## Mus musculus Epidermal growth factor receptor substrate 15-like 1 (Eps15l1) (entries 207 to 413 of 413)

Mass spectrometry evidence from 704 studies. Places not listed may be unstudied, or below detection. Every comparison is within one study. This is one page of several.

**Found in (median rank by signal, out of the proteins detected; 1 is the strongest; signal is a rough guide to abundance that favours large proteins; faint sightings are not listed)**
- embryonic fibroblasts; #2000 of 5000 (25 studies, middle half 1400 to 2400)
- skin; #1500 of 2700 (3 studies, 1300 to 2200)
- paw skin; #2300 of 6900 (2 studies, 2100 to 2600)
- brown adipose tissue; #1900 of 4700 (7 studies, 1200 to 2600)
- cultured microglia; #2400 of 7000 (1 study)
- calvarial osteoblasts; #2000 of 4800 (1 study)
- MPC3 cells; #1400 of 2500 (1 study)
- Th17 cells; #1900 of 4600 (2 studies, 1800 to 2100)
- primary myoblasts; #2200 of 6000 (1 study)
- cortical GFP-negative cells; #1800 of 3900 (2 studies, 1500 to 2100)
- tenocytes; #2300 of 6200 (1 study)
- mammary xenograft tumor (Homo sapiens with Mus musculus); #2600 of 8100 (1 study)
- spinal cord stem cell cultures; #2000 of 4900 (1 study)
- naive CD8+ T cells; #2000 of 4700 (2 studies, 1900 to 2100)
- GT1-7 cells; #1800 of 3700 (1 study)
- pre-B cells; #1600 of 3000 (2 studies)
- lens; #1600 of 3100 (2 studies, 1600 to 1700)
- testis; #2300 of 5900 (7 studies, 900 to 3600)
- small intestine; #2300 of 6000 (2 studies)
- marginal zone B cells; #2100 of 4900 (1 study)
- intestinal organoids; #2200 of 5300 (2 studies, 1600 to 2800)
- splenic marginal zone B cells; #2100 of 4900 (1 study)
- C2C12 myotubes; #1800 of 3700 (4 studies, 1100 to 2300)
- soleus muscle; #2100 of 4800 (5 studies, 1500 to 3300)
- circle of Willis; #1900 of 4000 (1 study)
- skeletal muscle; #1800 of 3800 (9 studies, middle half 1600 to 2100)
- pancreatic cancer organoids; #2200 of 5100 (1 study)
- iKras PDAC cells; #2200 of 5100 (1 study)
- kidney medullary cells; #2000 of 4200 (1 study)
- cortical thymic epithelial cells; #1600 of 2900 (1 study)
- NCU10K cells; #1800 of 3600 (1 study)
- mIMCD-3 cells; #2200 of 5100 (2 studies, 2100 to 2300)
- bone marrow-derived dendritic cells; #1700 of 3200 (1 study)
- osteoclasts; #1800 of 3400 (1 study)
- bone marrow inflammatory monocytes; #2500 of 6700 (1 study)
- lung adenocarcinoma cells; #2300 of 5500 (1 study)
- inhibitory forebrain neurons; #1900 of 3800 (1 study)
- BMA3.1A7 cells; #2400 of 5500 (1 study)
- reprogrammed hepatocytes; #2000 of 3800 (1 study)
- bone marrow monocytes; #2000 of 4100 (1 study)
- forebrain excitatory neurons; #2200 of 4700 (1 study)
- MEF cells; #2300 of 5100 (1 study)
- cardiomyocytes; #2500 of 5800 (2 studies, 1500 to 3400)
- spinal cord macrophages; #3000 of 8400 (1 study)
- Pfa1 embryonic fibroblasts; #1700 of 2800 (1 study)
- J774A.1 cells; #2500 of 5900 (1 study)
- back skin; #2000 of 3600 (1 study)
- Hoxb8 progenitor cells; #2300 of 4800 (1 study)
- rectus femoris muscle; #1700 of 2700 (1 study)
- synovial fluid cells; #1900 of 3100 (1 study)
- muscle-tendon junction; #2000 of 3400 (1 study)
- BV-2 cells; #2600 of 6100 (4 studies, 1300 to 3200)
- liver-recruited macrophages; #2300 of 4600 (1 study)
- gastrocnemius muscle; #2300 of 4700 (2 studies, 2200 to 2400)
- T-cell blasts; #2200 of 4100 (1 study)
- colon (Mus musculus with Citrobacter rodentium); #2300 of 4700 (1 study)
- induced regulatory T cells; #2100 of 3800 (1 study)
- MH22a cells; #2800 of 6300 (1 study)
- Hoxb8-derived neutrophils; #2200 of 3900 (1 study)
- forepaw; #2100 of 3500 (1 study)
- muscle satellite cells; #1900 of 2700 (1 study)
- granulosa cells; #2000 of 3200 (1 study)
- thoracic aorta; #3200 of 7900 (1 study)
- pancreas; #3200 of 7400 (2 studies, 2900 to 3400)
- cecum; #2400 of 4200 (1 study)
- IMG microglial cells; #3300 of 7800 (2 studies, 3000 to 3500)
- 3T3-L1 adipocytes; #2000 of 3000 (1 study)
- small cell lung cancer cells; #3000 of 5700 (1 study)
- naive CD4+ T cells; #2300 of 3500 (4 studies, 800 to 2700)
- quadriceps muscle; #2800 of 4700 (2 studies, 2500 to 3000)
- MIN6 cells; #3100 of 5600 (2 studies, 2100 to 4100)
- intestinal epithelial cells; #3600 of 7300 (1 study)
- lineage-negative bone marrow cells; #2700 of 4000 (1 study)
- hematopoietic progenitor cells; #3500 of 6600 (1 study)
- Paneth cells (Mus musculus with Salmonella enterica); #3100 of 4600 (1 study)
- Paneth cells; #3100 of 4600 (1 study)

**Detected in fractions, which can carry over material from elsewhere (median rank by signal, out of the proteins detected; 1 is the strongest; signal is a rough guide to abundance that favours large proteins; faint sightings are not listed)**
- lung, extracellular vesicles; #110 of 3600 (1 study)
- bone marrow-derived dendritic cells, phagosomes; #200 of 2300 (1 study)
- striatum, synaptosomes; #540 of 7800 (1 study)
- cerebral cortex, synaptoneurosomes; #520 of 5500 (2 studies, 440 to 610)
- brain and spinal cord, myelin; #470 of 4400 (1 study)
- prostate dorsolateral lobe, extracellular matrix; #280 of 1200 (1 study)
- brain, membranes; #510 of 3900 (3 studies, 400 to 930)
- pancreas, soluble fraction; #520 of 4000 (1 study)
- brain, synaptoneurosomes; #610 of 4300 (1 study)
- hippocampus, synaptosomes; #750 of 4800 (5 studies, 510 to 1800)
- brain, synaptic vesicles; #640 of 3100 (1 study)
- epiblast stem cells, chromatin; #750 of 4000 (1 study)
- spinal cord, insoluble fraction; #730 of 3800 (1 study)
- early differentiated embryonic stem cells, chromatin; #860 of 4200 (1 study)
- stem cells, chromatin; #920 of 4600 (1 study)
- heart, membranes; #960 of 4900 (1 study)
- inferior colliculus, synaptosome-enriched P2 fraction; #1000 of 4700 (1 study)
- gonadal white adipocytes, culture medium; #1200 of 6900 (1 study)
- cerebral cortex, synaptosomes; #1200 of 6400 (2 studies, 750 to 1700)
- gastrocnemius muscle, soluble fraction; #1000 of 4300 (1 study)
- primary myoblasts, cytoplasm; #980 of 3800 (1 study)
- embryonic stem cells, nucleus; #1300 of 6700 (1 study)
- lung, nuclear extract; #1400 of 7400 (1 study)
- E0771 LM2 cells, plasma membrane; #960 of 3300 (1 study)
- bone marrow, membranes; #1500 of 8500 (1 study)
- retina, membranes; #1100 of 4200 (1 study)
- C2C12 cells, cytoplasm; #1400 of 6900 (1 study)
- hippocampus, cytosol; #1500 of 7800 (1 study)
- C2C12 cells, nucleus; #1400 of 5800 (1 study)
- small intestinal epithelial cells, membranes; #1400 of 6400 (1 study)
- kidney, nuclear extract; #1500 of 7200 (1 study)
- cortical neuron neurites, neurites; #1200 of 4500 (1 study)
- liver, nuclear extract; #1600 of 6500 (1 study)
- cortical neuron soma, soma; #1500 of 5800 (1 study)
- cerebral cortex, cytosol; #1800 of 8200 (1 study)
- small intestinal epithelial cells, cytosol; #1500 of 4900 (1 study)
- mesothelial cells, membranes; #1600 of 6000 (1 study)
- liver, cytoplasm; #1900 of 6600 (1 study)

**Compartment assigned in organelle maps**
- plasma membrane; cortical neurons, liver

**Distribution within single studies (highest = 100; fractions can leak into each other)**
- brain 100, kidney 42, liver 42
- thymus 100, spleen 81, lung 48
- cultured microglia 100, BV-2 cells 55, microglia 19
- brain 100, kidney 50, liver 48
- brain 100, kidney 71, liver 60, heart 59, down to bone marrow 34

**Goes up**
- epididymal visceral white adipose tissue of mice | 8 weeks high-fat diet vs 8 weeks regular chow | 4.6× (n=5)
- epididymal visceral white adipose tissue of mice | 4 weeks high-fat diet then 4 weeks chow vs 8 weeks regular chow | 4.3× (n=5)
- immortalized mouse macrophages with CRISPR MARCKS knockout | LPS (6 h) vs untreated, in MARCKS knockout cells | 1.9× (n=3)
- immortalized mouse macrophages with CRISPR MARCKS knockout | LPS (24 h) vs untreated, in MARCKS knockout cells | 1.8× (n=3)
- inguinal white adipose tissue of adult male C57BL/6J mice | high-fat diet-induced obesity vs chow-fed control | 1.6× (n=5)
- kidney of adult mice | unilateral ureteral obstruction vs sham operation | 2.2× (n=5)
- whole lenses of postnatal day 30 C57BL/6J mice vs whole lenses of postnatal day 1 C57BL/6J mice | postnatal day 30 vs postnatal day 1, wild type | 1.3× (n=3)
- purified monocytic myeloid-derived suppressor cells differentiated ex vivo from bone marrow of C57BL/6 mice vs ex vivo differentiated bone marrow-derived myeloid cells of C57BL/6 mice cultured in B16F0-MCSF conditioned medium | monocytic MDSC vs TAM | 20× (n=3)
- oocytes isolated from mouse ovaries | postnatal day 5 vs day 2 | 1.5× (n=6)
- neural retina of mice | AdipoR1 knockout vs wild type | 1.6× (n=6)
- superior mesenteric artery of 14-week-old mice | smooth muscle-specific LRP1 knockout vs wild type | quantified only in LRP1 knockout (n=4)

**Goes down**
- conditioned medium of lethally irradiated mouse 3T3-J2 fibroblast feeder cells | low-quality vs standard-quality feeder layer, medium at 16 h | 4.1× (n=3)
- B cells purified from lymph nodes of adult C57BL/6 mice | anti-CD40 + IL-4 (40 h) vs naive | 1.5× (n=3)
- B cells purified from lymph nodes of adult C57BL/6 mice | anti-IgM + anti-CD40 (40 h) vs naive | 1.5× (n=3)
- B cells purified from lymph nodes of adult C57BL/6 mice | anti-IgM + anti-CD40 + IL-4 (40 h) vs naive | 1.6× (n=3)
- B cells purified from lymph nodes of adult C57BL/6 mice | anti-IgM + IL-4 (40 h) vs naive | 1.6× (n=3)
- mouse embryonic stem cells (E14TG2a) differentiated towards epiblast-like cells | 48 h of epiblast-like cell induction vs untreated | 1.5× (n=4)
- epiblast-like cells differentiated for 48 h from mouse J1 embryonic stem cells vs naive mouse J1 embryonic stem cells cultured in 2i/LIF | epiblast-like cells (48 h differentiation) vs naive embryonic stem cells, both wild type | 1.5× (n=3)
- mitochondria isolated from liver of adult C3H/HeJ mice | DEN-induced tumor vs saline-treated liver | 4.7× (n=8)
- liver of BALB/c nude mice | SEKI melanoma xenograft cachexia vs tumour-free controls, males | 1.4× (n=2)
- mouse embryonic fibroblast (MEF) cells | osmotic stress (sucrose 450 mosm/L, 24 h) vs control medium, both mock transfected | 1.5× (n=5)
- mouse NIH-3T3 fibroblasts | valinomycin vs vehicle | 1.7× (n=3)

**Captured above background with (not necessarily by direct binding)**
- streptavidin pull-downs of biotinylated proteins from cortex of adult mice with astrocyte-specific AAV expression | astrocyte TurboID pull-down vs tdTomato control pull-down, both PBS-injected | 6.6× (n=3)
- streptavidin pull-downs of biotinylated proteins from cortex of adult mice with astrocyte-specific AAV expression | astrocyte TurboID pull-down vs tdTomato control pull-down, both LPS-injected | 9.2× (n=3)
- streptavidin pull-downs of biotinylated proteins from brain of adult mice | Arl13b-TurboID vs wild type without TurboID | 14× (n=3)
- streptavidin pull-downs of biotinylated proteins from brain of adult mice | Nex-TurboID vs wild type without TurboID | 3.7× (n=3)
- streptavidin pull-downs from brainstem of adult mice | TH-Cre;Rosa26-TurboID biotinylated-protein pull-down vs wild-type without TurboID | 7× (n=3)
- anti-AP-2 alpha and control IgG immunoprecipitates from cerebellum of 8-week-old wild-type mice | AP-2 alpha immunoprecipitation vs control IgG immunoprecipitation | quantified only in AP-2 alpha IP (n=4)
- streptavidin pull-downs from cortex of adult mice | Camk2a-TurboID neuron pull-down vs no-TurboID control pull-down | 10× (n=3)
- streptavidin pull-downs of biotinylated proteins from nuclei of mouse embryonic stem cells | full-length ZFP57-TurboID pull-down vs TurboID alone | 4.4× (n=4)
- streptavidin pull-downs of biotinylated proteins from mouse im-PSC-C2 pancreatic fibroblasts | BirA*-p130Cas proximity labelling vs BirA* alone | 2.3× (n=3)
- anti-PROX1 and control IgG chromatin pull-downs from crosslinked nuclear extracts of liver of adult C57BL/6N mice | PROX1 pull-down vs control IgG | 2× (n=4)
- streptavidin pull-downs from medial forebrain bundle of adult mice with APEX2 expressed in dopaminergic neurons | APEX2 labeling vs APEX2-negative control | 2.7× (n=4)
- immunoprecipitates from RIPA1-buffer extracts of sarcolemma-enriched membranes of mouse gastrocnemius muscle | anti-gamma-sarcoglycan IP vs non-specific IgG IP, in Sgcg-null muscle | quantified only in Sgcg-null anti-Sgcg (n=3)
- streptavidin pull-downs from somatosensory cortex of Tlx3-Cre mice (layer 5 IT neurons) | PSD-targeted TurboID vs no TurboID | 3.8× (n=2)
- streptavidin pull-downs from somatosensory cortex of Sim1-Cre mice (layer 5 PT neurons) | PSD-targeted TurboID vs no TurboID | 4.1× (n=2)
- streptavidin pull-downs from sternocleidomastoid muscle of biotin-injected mice | neurofascin-155-TurboID proximity labelling vs no-TurboID control | quantified only in Nfasc-TurboID (n=2)
- streptavidin pull-downs of APEX2-biotinylated proteins from the striatum of adult mice with Anxa1-Cre-targeted dopamine axons | Anxa1-Cre APEX2 pull-down vs Cre-negative control, Lrrk2 G2019S vehicle | 10× (n=3)
- streptavidin pull-downs of APEX2-biotinylated proteins from the substantia nigra pars compacta of adult mice with Anxa1-Cre-targeted dopamine neurons | Anxa1-Cre APEX2 pull-down vs Cre-negative control, Lrrk2 G2019S vehicle | 5.8× (n=3)

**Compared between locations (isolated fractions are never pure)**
- extracellular vesicles from mouse 4T1 breast cancer cells | MoVes vs large EVs | 2.2× lower (n=3)
- Mus musculus brain | MDVs vs parental mitochondria, PINK1 wild-type | 6.1× higher (n=3)
- Mus musculus | brain capillary fraction vs whole brain lysate | 1.7× lower (n=4)
- Mus musculus | GFP-positive interneurons vs GFP-negative cells, both sham | 1.6× lower (n=6)
- Mus musculus | kidney vs brain | 2.4× lower (n=2)
- Mus musculus | kidney vs brain | 2× lower (n=2)
- Mus musculus | liver vs brain | 2.4× lower (n=2)
- Mus musculus | liver vs brain | 2.1× lower (n=2)

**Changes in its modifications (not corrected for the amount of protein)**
- S229 phosphorylation (Q60902): mouse 3T3-L1 adipocytes differentiated in culture | insulin (100 nM, 10 min) vs no insulin, in control cells | 1.6× higher (n=6)
- S229 phosphorylation (Q60902): mouse Ba/F3 pro-B cells expressing JAK2 V617F | Ybx1 shRNA knockdown vs non-targeting shRNA | 1.5× lower (n=4)
- S229 phosphorylation (Q60902): Erk1-knockout, Erk2-null mouse embryonic stem cells expressing analogue-sensitive Erk2 Q103A and inducible cRAF-ErT2 | 4OHT induction of cRAF-ErT2 (2 h) vs non-induced, both with DMSO | 1.5× higher (n=3)
- S241 phosphorylation (Q60902): mouse Ba/F3 pro-B cells expressing JAK2 V617F | Ybx1 shRNA knockdown vs non-targeting shRNA | 2.1× lower (n=4)
- S241 phosphorylation (Q60902): ULK1/ULK2 double knockout mouse embryonic fibroblasts | HBSS starvation (1 h) vs fed DMEM, in ULK1-re-expressing cells | 1.7× lower (n=5)
- S241 phosphorylation (Q60902): mouse embryonic stem cells (E14TG2a) differentiated towards epiblast-like cells | 6 h of epiblast-like cell induction vs untreated | 7.9× lower (n=4)
- S241 phosphorylation (Q60902): mouse embryonic stem cells (E14TG2a) differentiated towards epiblast-like cells | 24 h of epiblast-like cell induction vs untreated | 11× lower (n=4)
- S241 phosphorylation (Q60902): mouse embryonic stem cells (E14TG2a) differentiated towards epiblast-like cells | 72 h of epiblast-like cell induction vs untreated | 3.7× lower (n=4)
- S244 phosphorylation (Q60902): ULK1/ULK2 double knockout mouse embryonic fibroblasts | HBSS starvation (1 h) vs fed DMEM, in ULK1-re-expressing cells | 2× lower (n=5)
- S253 phosphorylation (Q60902): mouse 3T3-L1 adipocytes differentiated in culture | antimycin A vs untreated, both unstimulated | 2.6× lower (n=4)
- S253 phosphorylation (Q60902): mouse Ba/F3 pro-B cells expressing JAK2 | EPO vs untreated, wild-type JAK2 | quantified only in WT EPO (n=4)
- S255 phosphorylation (Q60902): ULK1/ULK2 double knockout mouse embryonic fibroblasts | HBSS starvation (1 h) vs fed DMEM, in ULK1-re-expressing cells | 1.5× higher (n=5)
- S255 phosphorylation (Q60902): liver of mice | long-acting glucagon analogue vs vehicle, chow diet | 1.7× lower (n=4)
- S375 phosphorylation (Q60902): mouse 3T3-L1 adipocytes differentiated in culture | antimycin A vs untreated, both insulin-stimulated | 20× higher (n=4)
- S375 phosphorylation (Q60902): mouse 3T3-L1 adipocytes differentiated in culture | antimycin A vs untreated, both unstimulated | 6.9× higher (n=4)
- S375 phosphorylation (Q60902): ULK1/ULK2 double knockout mouse embryonic fibroblasts | human ULK1 re-expression vs vector control, both starved in HBSS | 3.1× higher (n=5)
- S49 phosphorylation (Q60902): quiescent primary lung fibroblasts from mice, grown to confluence in culture | 450 mOsm/l medium vs 350 mOsm/l control, both at 37 °C | 1.9× higher (n=2)
- S49 phosphorylation (Q60902): quiescent primary lung fibroblasts from mice, grown to confluence in culture | 32 °C vs 37 °C, both in 350 mOsm/l medium | 2× lower (n=2)
- S610 phosphorylation (Q60902): mouse 3T3-L1 adipocytes differentiated in culture | dexamethasone vs untreated, both insulin-stimulated | 1.7× higher (n=4)
- S610 phosphorylation (Q60902): mouse 3T3-L1 adipocytes differentiated in culture | dexamethasone vs untreated, both unstimulated | 1.9× higher (n=4)
- S610 phosphorylation (Q60902): mouse embryonic stem cells grown in SILAC medium | etoposide (0.5 µM, 4 h) vs untreated | 1.6× higher (n=2)
- S610 phosphorylation (Q60902): liver of mice | long-acting glucagon analogue vs vehicle, chow diet | 3× higher (n=4)
- S671 phosphorylation (Q60902): mouse 3T3-L1 adipocytes differentiated in culture | chronic insulin vs untreated, both insulin-stimulated | 2.4× higher (n=4)
- S671 phosphorylation (Q60902): mouse 3T3-L1 adipocytes differentiated in culture | dexamethasone vs untreated, both insulin-stimulated | 4.4× higher (n=4)
- S671 phosphorylation (Q60902): mouse 3T3-L1 adipocytes differentiated in culture | antimycin A vs untreated, both insulin-stimulated | 8.4× higher (n=4)
- S671 phosphorylation (Q60902): mouse 3T3-L1 adipocytes differentiated in culture | antimycin A vs untreated, both unstimulated | 4.4× higher (n=4)
- S695 phosphorylation (Q60902): mouse 3T3-L1 adipocytes differentiated in culture | insulin (100 nM, 10 min) vs no insulin, in control cells | 2.8× higher (n=6)
- S695 phosphorylation (Q60902): mouse 3T3-L1 adipocytes differentiated in culture | insulin (100 nM, 10 min) vs no insulin, in dexamethasone-treated cells | 1.8× higher (n=4)
- S695 phosphorylation (Q60902): mouse 3T3-L1 adipocytes differentiated in culture | insulin (100 nM, 10 min) vs no insulin, in MPQ-treated cells | 2.6× higher (n=4)
- S695 phosphorylation (Q60902): mouse 3T3-L1 adipocytes differentiated in culture | chronic insulin vs untreated, both insulin-stimulated | 2.7× lower (n=4); this study has 4 more such comparisons
- S706 phosphorylation (Q60902): ULK1/ULK2 double knockout mouse embryonic fibroblasts | human ULK1 re-expression vs vector control, both starved in HBSS | 3.2× higher (n=5)
- S794 phosphorylation (Q60902): mouse Ba/F3 pro-B cells expressing JAK2 | ruxolitinib and EPO vs EPO alone, wild-type JAK2 | 2× higher (n=4)
- S794 phosphorylation (Q60902): hippocampus of adult male C57BL/6N mice | pilocarpine-induced status epilepticus vs mock treatment, both 4 h after, diazepam given to both | 1.3× lower (n=4)
- S798 phosphorylation (Q60902): hippocampus of adult male C57BL/6N mice | pilocarpine-induced status epilepticus vs mock treatment, both 4 h after, diazepam given to both | 1.3× lower (n=4)
- S808 phosphorylation (Q60902): hippocampus of adult male C57BL/6N mice | pilocarpine-induced status epilepticus vs mock treatment, both 4 h after, diazepam given to both | 1.5× higher (n=4)
- T251 and/or S253 phosphorylation (Q60902): Erk1-knockout, Erk2-null mouse embryonic stem cells expressing analogue-sensitive Erk2 Q103A and inducible cRAF-ErT2 | 1-NM-PP1 vs DMSO pretreatment, both with 4OHT induction | 1.6× higher (n=3)
- T364 phosphorylation (Q60902): mouse 3T3-L1 adipocytes differentiated in culture | dexamethasone vs untreated, both insulin-stimulated | 1.9× higher (n=4)
- T364 phosphorylation (Q60902): mouse 3T3-L1 adipocytes differentiated in culture | dexamethasone vs untreated, both unstimulated | 2.7× higher (n=4)
- T795 phosphorylation (Q60902): mouse Ba/F3 pro-B cells expressing JAK2 | ruxolitinib and EPO vs EPO alone, wild-type JAK2 | 2.6× higher (n=4)
- Y74 phosphotyrosine (Q60902): mouse NMuMG mammary epithelial cells stably expressing the indicated construct | Fgfr2 lacking exon 18 vs full-length Fgfr2 | 2.5× higher (n=3)